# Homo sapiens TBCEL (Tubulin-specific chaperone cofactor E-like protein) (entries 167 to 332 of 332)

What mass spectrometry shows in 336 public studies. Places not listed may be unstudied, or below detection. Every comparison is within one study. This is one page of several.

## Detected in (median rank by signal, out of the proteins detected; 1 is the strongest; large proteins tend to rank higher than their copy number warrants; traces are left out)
DAOY cells	#4200 of 7000 (1 study)
SW620 cells	#4200 of 7300 (2 studies, 4200 to 4300)
H4 cells	#3600 of 5100 (1 study)
placenta barrier model	#4200 of 7000 (1 study)
SK-N-BE(2) cells	#4300 of 7600 (1 study)
iPSC-derived astrocytes (Homo sapiens with JC polyomavirus)	#4300 of 7600 (1 study)
LNCaP AI cells	#4100 of 6700 (1 study)
neurons	#3800 of 5800 (1 study)
leukemic stem/progenitor cells	#4400 of 7800 (1 study)
urothelial cells	#4300 of 7500 (1 study)
urothelial cells (Homo sapiens with BK polyomavirus)	#4400 of 7500 (1 study)
EA.hy926 cells	#4500 of 7900 (2 studies, 4200 to 4800)
D283 Med cells	#4900 of 9600 (1 study)
MAST109 cells	#4700 of 8700 (1 study)
neural stem cells	#4600 of 8400 (2 studies, 4300 to 5000)
HEK293 cells	#4500 of 7700 (16 studies, middle half 3800 to 5300)
luminal progenitor cells	#3900 of 5800 (1 study)
pancreatic islets	#4300 of 6900 (1 study)
MDA-MB-468 cells	#5400 of 11000 (1 study)
pericytes	#4200 of 6500 (1 study)
microglia	#4400 of 7200 (1 study)
BJ-5ta cells	#4200 of 6400 (1 study)
embryoid bodies	#5100 of 9500 (1 study)
pancreatic neuroendocrine neoplasm	#4400 of 7000 (1 study)
RC-K8 cells	#4600 of 7800 (1 study)
exocrine pancreas	#4300 of 6700 (1 study)
prostate cancer organoids	#4400 of 7100 (1 study)
cultured adipocytes	#4100 of 6000 (1 study)
MM.1S cells	#4400 of 7000 (3 studies, 2900 to 4600)
MD55A3 cells	#4700 of 7700 (1 study)
1BR3-hTERT cells	#4600 of 7400 (1 study)
HepG2 cells	#4800 of 8000 (6 studies, 3700 to 5100)
JJN-3 cells	#4900 of 8400 (1 study)
1321N1 cells	#5600 of 11000 (1 study)
OECM-1 cells	#4400 of 6700 (1 study)
DLD-1 cells	#5200 of 9300 (2 studies, 4600 to 5800)
COR-L24 cells	#5000 of 8500 (1 study)
SH-SY5Y cells	#4700 of 7500 (9 studies, middle half 3900 to 4800)
Mast97 cells	#5100 of 8700 (1 study)
MCF7 cells	#4400 of 6400 (5 studies, 2100 to 5200)
Ishikawa cells	#4500 of 6800 (1 study)
colon goblet cells	#4500 of 6800 (1 study)
breast	#4700 of 7300 (1 study)
NCI-H1975 cells	#4900 of 7900 (1 study)
prostate cancer cells	#5400 of 9600 (1 study)
H1299 cells	#4800 of 7500 (2 studies, 4700 to 5000)
iPSC-derived dopaminergic neurons	#5300 of 8800 (1 study)
liver metastasis	#4700 of 7000 (1 study)
BLM cells	#5000 of 7700 (1 study)
HCT116 cells	#5300 of 8700 (5 studies, 4100 to 6100)
valve interstitial cells	#5000 of 7600 (1 study)
CD34+ hematopoietic stem/progenitor cells	#4800 of 7000 (1 study)
HT-1080 cells	#5400 of 8900 (1 study)
skin organoid epidermis	#4900 of 7100 (1 study)
induced pluripotent stem cells	#5200 of 8000 (6 studies, 4300 to 6000)
A549 cells	#5400 of 8600 (2 studies, 4400 to 6400)
Ewing sarcoma cells	#5000 of 7300 (1 study)
ARPE-19 cells	#5400 of 8300 (1 study)
T-ALL cells	#5100 of 7500 (1 study)
IMR-90 cells	#5200 of 7500 (1 study)
OCI-Ly1 cells	#5300 of 7900 (1 study)
MIA PaCa-2 cells	#5300 of 7800 (2 studies, 4700 to 5900)
U2OS cells	#5500 of 8200 (2 studies, 4200 to 6700)
HEK293 Flp-In cells	#5600 of 8400 (1 study)
HT-29 cells	#6000 of 9400 (2 studies, 5900 to 6000)
SK-MEL-28 cells	#6500 of 11000 (1 study)
LS180 cells	#6900 of 11000 (1 study)
head and neck squamous cell carcinoma tumor	#6300 of 9200 (1 study)

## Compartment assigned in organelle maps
cytosol	HEK293 cells, SGBS adipocytes, SGBS preadipocytes, iNeurons, iPSC-CMs

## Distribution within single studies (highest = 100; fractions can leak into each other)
prostate cancer cell lines 100, haematopoietic and lymphoid cancer cell lines 96, pleura cancer cell lines 80, skin cancer cell lines 76, down to stomach cancer cell lines 28
SUM185PE cells 100, MDA-MB-231 cells 82, HCC2157 cells 73, HCC1937 cells 70, down to HCC1599 cells 52
SK-MEL-3 cells 100, A375 cells 91, SK-MEL-1 cells 90, RPMI-7951 cells 67, down to G-361 cells 43
ALL-PO cells 100, NALM-16 cells 95, MOLT-13 cells 93, Kasumi-10 cells 85, down to TANOUE cells 38
HUVEC 100, iPSC-derived endothelial cells 71, induced pluripotent stem cells 20
SNU-182 cells 100, SNU-387 cells 72, Huh7 cells 66, PLC/PRF/5 cells 64, down to HuH-1 cells 4
Panc 10.05 cells 100, HPAC cells 45, PANC-1 cells 29, SW1990 cells 20, down to AsPC-1 cells 2
HEK293 cells 100, RKO cells 93, GAMG cells 85, LNCaP cells 77, down to A549 cells 6
SNU-182 cells 100, SNU-387 cells 71, Huh7 cells 66, PLC/PRF/5 cells 64, down to HuH-1 cells 4

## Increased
human 22Rv1 prostate cancer cells vs human RWPE-1 benign prostate epithelial cells | 22Rv1 prostate cancer cells vs benign RWPE-1 cells, both in MEM | 2.2× (n=3)
human acute myeloid leukaemia cells | TGS1 knockdown vs control shRNA | 1.6× (n=3)
human ASC/TERT1 adipose-derived mesenchymal stem cells carrying an empty vector | osteogenic induction for 14 days vs growth medium (day 0), mock control cells | 2.4× (n=3)
human ASC/TERT1 adipose-derived mesenchymal stem cells carrying a control shRNA vector | osteogenic induction for 14 days vs growth medium (day 0), control shRNA cells | 2× (n=3)
primary human brain microvascular endothelial cells expanded in culture | 100 µM paraquat (24 h) vs untreated | 2.3× (n=3)
10-week cortical organoids differentiated from human induced pluripotent stem cells vs human induced pluripotent stem cells (UCLiOO017-A-1 line) | cortical organoids (BrainPhys medium) vs undifferentiated iPSCs | 2× (n=3)
embryoid bodies differentiated from human hi12 iPSCs vs human hi12 induced pluripotent stem cells | embryoid bodies vs iPSCs | 2.4× (n=3)
embryoid bodies differentiated from human HS980 embryonic stem cells vs human HS980 embryonic stem cells | embryoid body differentiation vs undifferentiated stem cells | 1.6× (n=3)
FACS-sorted erythroid cells from in vitro differentiation of human CD34+ hematopoietic stem and progenitor cells | orthochromatic stage vs polychromatophilic stage | 3.9× (n=4)
human EW-1 Ewing sarcoma cells with doxycycline-inducible EWSR1-FLI1 shRNA | doxycycline-induced EWSR1-FLI1 knockdown vs untreated | 1.6× (n=3)
cytosolic fraction of human HEK293 cells | MG132 vs untreated, in Tim8b knockout | quantified only in Tim8b KO MG132 (n=3)
human HEK293T cells | chronic heat stress 39 °C for 4 days vs 37 °C, Hsp90α knockout | 1.6× (n=3)
proliferative early-passage human IMR90 lung fibroblasts | serum starvation (0.01% FBS, 1 day) vs complete medium | 1.8× (n=3)
human IMR90 lung fibroblasts | replicative senescence vs proliferative cells | 1.5× (n=4)
human hiPSC-derived Ngn2-induced neurons vs human hiPSCs | Ngn2-induced neurons (18 days) vs hiPSCs | 3.2× (n=2)
H9 human embryonic stem cells differentiating into induced neurons by NGN2 induction | day 2 vs day 0 of neuronal differentiation | 1.8× (n=2)
H9 human embryonic stem cells differentiating into induced neurons by NGN2 induction | day 4 vs day 0 of neuronal differentiation | 2.7× (n=2)
H9 human embryonic stem cells differentiating into induced neurons by NGN2 induction | day 6 vs day 0 of neuronal differentiation | 2.4× (n=2)
H9 human embryonic stem cells differentiating into induced neurons by NGN2 induction | day 8 vs day 0 of neuronal differentiation | 2.6× (n=2); this study has 2 more such comparisons
human iPSC-derived cells carrying doxycycline-inducible NGN2, cultured feeder-free | day 7 of neuronal induction vs undifferentiated iPSCs | 4.2× (n=3)
human iPSC-derived cells carrying doxycycline-inducible NGN2, cultured feeder-free | day 14 of neuronal induction vs undifferentiated iPSCs | 3.9× (n=3)
human iPSC-derived cardiomyocytes | day 60 vs day 5 of maturation, wild type | 8× (n=3)
human iPSC-derived cardiomyocytes | day 60 vs day 5 of maturation, cTnC D65A mutant | 5.1× (n=3)
human iPSC-derived endothelial cells vs human induced pluripotent stem cells | iPSC-derived endothelial cells (day 21) vs undifferentiated iPSCs | 3.6× (n=3)
human induced pluripotent stem cells differentiated into keratinocytes in culture | day 17 of differentiation vs day 0 | 2.2× (n=5)
human KOLF2.1J iPSCs differentiated into neurons in culture | day 3 of neuronal differentiation vs undifferentiated iPSCs | 1.5× (n=5)
human KOLF2.1J iPSCs differentiated into neurons in culture | day 7 of neuronal differentiation vs undifferentiated iPSCs | 1.9× (n=5)
human KOLF2.1J iPSCs differentiated into neurons in culture | day 10 of neuronal differentiation vs undifferentiated iPSCs | 3.1× (n=5)
human KOLF2.1J iPSCs differentiated into neurons in culture | day 14 of neuronal differentiation vs undifferentiated iPSCs | 3.2× (n=5); this study has 2 more such comparisons
human K029A melanoma cells | chronic BRAF-inhibitor resistant vs parental, both DMSO-treated | 1.9× (n=3)
immortalized human KM155C25 skeletal muscle satellite cells | differentiation day 2 (48 h) vs proliferating myoblasts (day -1) | 1.3× (n=3)
immortalized human KM155C25 skeletal muscle satellite cells | differentiation day 3 (72 h) vs proliferating myoblasts (day -1) | 1.5× (n=3)
immortalized human KM155C25 skeletal muscle satellite cells | differentiation day 4 (96 h) vs proliferating myoblasts (day -1) | 1.7× (n=3)
human LNCaP prostate cancer cells vs human RWPE-1 benign prostate epithelial cells | LNCaP prostate cancer cells vs benign RWPE-1 cells, both in MEM | 2.8× (n=3)
human LUHMES cells differentiated towards neurons in culture | day 15 of differentiation vs day 0, wild type | 4.2× (n=3)
human MCF10A cells | TGF-β1 (10 days) vs untreated | 1.4× (n=2)
human MDA-MB-231 breast cancer cells | palbociclib (7 days) vs DMSO, in serum-containing medium | 1.3× (n=2)
human MDA-MB-231 breast cancer cells | palbociclib (7 days) vs DMSO, serum-free medium for the last 24 h | 1.4× (n=3)
human MDA-MB-231BR breast cancer cells | Plasmax vs DMEM culture medium | quantified only in Plasmax (n=3)
Mel-167 circulating melanoma tumor cell line with doxycycline-inducible CTTN shRNA | doxycycline-induced CTTN knockdown vs uninduced | 1.5× (n=3)
human MHH-ES-1 Ewing sarcoma cells with doxycycline-inducible EWSR1-FLI1 shRNA | doxycycline-induced EWSR1-FLI1 knockdown vs untreated | 2.5× (n=3)
human PANC-1 pancreatic cancer cells | RMC-7977 (168 h) vs DMSO | 2× (n=3)
pancreatic cells differentiated in vitro from human embryonic stem cell line HUES8 | day 59 duct-like organoids vs day 13 pancreatic progenitors | 1.3× (n=3)
human PaTu-8902 pancreatic cancer cells | 5 uM brequinar (7 days) vs DMSO | 1.3× (n=3)
human PC3 prostate cancer cells vs human RWPE-1 benign prostate epithelial cells | PC3 prostate cancer cells vs benign RWPE-1 cells, both in MEM | 2.3× (n=3)
human RD-ES Ewing sarcoma cells with doxycycline-inducible EWSR1-FLI1 shRNA | doxycycline-induced EWSR1-FLI1 knockdown vs untreated | 1.6× (n=3)
human ReNcell neural stem cells differentiated into neurons | day 8 vs day 0 of neuronal induction, 2D culture | 1.9× (n=2)
human ReNcell neural stem cells differentiated into neurons | day 18 vs day 0 of neuronal induction, 2D culture | 1.8× (n=2)
human ReNcell neural stem cells differentiated into neurons | day 8 vs day 0 of neuronal induction, 3D culture | 1.5× (n=2)
human ReNcell neural stem cells differentiated into neurons | day 18 vs day 0 of neuronal induction, 3D culture | 1.5× (n=2)
human SH-SY5Y neuroblastoma cells | retinoic acid (7 days) vs vehicle | 1.9× (n=3)
human SH-SY5Y neuroblastoma cells | differentiated vs undifferentiated, wild type | 1.5× (n=3)
human SH-SY5Y neuroblastoma cells | differentiation for 10 days vs undifferentiated, wild type | 2.2× (n=3)
human SK-ES-1 Ewing sarcoma cells with doxycycline-inducible EWSR1-FLI1 shRNA | doxycycline-induced EWSR1-FLI1 knockdown vs untreated | 1.6× (n=3)
human SU-DHL-6 diffuse large B cell lymphoma cells | DOT1L inhibitor plus EZH2 inhibitor vs DMSO | 1.6× (n=4)
human naive pluripotent stem cells differentiated in 2D culture toward trophectoderm | 2% DMSO vs N2B27 medium without DMSO | 1.6×
human U251 glioblastoma cells under continuous temozolomide treatment | temozolomide for 6 days vs untreated | 2× (n=5)
tissue-engineered human veins | reconditioning with whole blood vs decellularized | 2.9× (n=15)

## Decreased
human bone marrow reticulocytes vs human circulating reticulocytes isolated from peripheral blood | bone marrow (immature) reticulocytes vs circulating reticulocytes | 1.7× (n=4)
human clear cell renal cell carcinoma (ccRCC) cell line cells | STBD1 siRNA knockdown vs control siRNA | 3.6× (n=3)
human GSC456 glioblastoma stem cells | YRDC knockdown vs control knockdown, both in high threonine medium | 1.7× (n=4)
human HCT116 cells | indisulam (24 h) vs DMSO | 1.9× (n=6)
human HFF-1 foreskin fibroblasts | HCMV infection (72 h) vs mock, in wild-type cells | 1.6× (n=4)
human HFFF-TERT fibroblasts | MG132 (from 2 h after infection) vs no MG132, in vaccinia virus infection at 12 h | 1.3× (n=3)
human induced pluripotent stem cells 201B7 vs human dermal fibroblasts HDF1388 in culture | iPSC 201B7 vs parental dermal fibroblasts | 3.7× (n=3)
human Ff-I01 iPSCs differentiated into hepatocyte-like cells in 2D culture | day 11 of differentiation vs day 0 iPSCs | 1.6× (n=3)
human Ff-I01 iPSCs differentiated into hepatocyte-like cells in 2D culture | day 13 of differentiation vs day 0 iPSCs | 1.6× (n=3)
human Ff-I01 iPSCs differentiated into hepatocyte-like cells in 2D culture | day 17 of differentiation vs day 0 iPSCs | 2.5× (n=2)
lung tissue of non-small cell lung cancer patients | lung tumor vs normal tumor-adjacent tissue | 1.5× (n=25)
human MDA-MB-231 triple-negative breast cancer cells | radioresistant vs parental (radiosensitive) | 2.9× (n=3)
human PaTu-8902 pancreatic cancer cells | 500 nM brequinar (7 days) vs DMSO | 1.4× (n=3)
laser-microdissected cells from formalin-fixed prostate tissue of a patient with signet ring cell carcinoma | signet ring carcinoma cells vs non-cancerous epithelial cells | 1.9× (n=3)
human PSN1 pancreatic cancer cells | JNJ-64619178 plus indisulam (96 h) vs DMSO | 1.5× (n=8)
human RPE1 cells arrested in G1 with palbociclib | enlarged cells vs contact-inhibited cells, both in palbociclib for 6 days | 1.3× (n=3)
human SK-N-BE2 neuroblastoma cells expressing Cas9 | MPP8 knockout vs non-targeting control | quantified only in NTC control (n=3)
formalin-fixed paraffin-embedded testis biopsies from men with azoospermia | Sertoli cell only syndrome vs obstructive azoospermia with normal spermatogenesis | 1.6× (n=9)
human UM-Chor1 chordoma cells expressing Cas9 | TBXT-inhibiting DARPin D4 vs control DARPin E3_5, both with non-targeting sgRNA | 1.7× (n=3)

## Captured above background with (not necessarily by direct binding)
streptavidin BioID pull-downs from human HEK293 T-REx Flp-In cells | BirA*-FTO pull-down vs NLS-BirA* | 2× (n=4)

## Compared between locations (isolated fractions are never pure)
Homo sapiens | cancer-associated fibroblasts vs cancer cell lines | 1.9× higher (n=3)
Homo sapiens CD4+ T cells | nucleus vs cytosol, resting cells | 3.9× lower (n=3)
Homo sapiens CD4+ T cells | membrane/organelle fraction vs cytosol, resting cells | 3× lower (n=3)
laser-microdissected epithelial cells from human fallopian tube lesions and high-grade serous carcinoma | FOXJ1-positive vs FOXJ1-negative epithelium | 1.5× higher (n=25)
Homo sapiens | foreskin fibroblasts vs H9 embryonic stem cells | 1.5× higher (n=3)
Homo sapiens | immortalized HCMEC/D3 cells vs primary HBMVEC | 1.7× lower (n=3)
Homo sapiens | HepG2 cells vs PH5CH hepatocytes | 1.9× higher (n=3)
Homo sapiens | HLE cells vs PH5CH hepatocytes | 1.7× higher (n=3)
Homo sapiens | HUVECs vs iPSCs | 4.9× higher (n=3)
human neural stem cells | nucleus vs cytosol | 1.7× lower (n=4)